## numb Protein numb homolog isoform X2 in Danio rerio

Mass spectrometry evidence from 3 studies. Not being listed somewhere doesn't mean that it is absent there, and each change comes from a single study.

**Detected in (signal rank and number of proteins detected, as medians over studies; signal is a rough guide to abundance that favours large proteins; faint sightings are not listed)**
* sperm [rank 2900 of 4700 (1 study)]
* PAC2 cells [rank 3800 of 6400 (1 study)]
* liver [rank 3600 of 5200 (1 study)]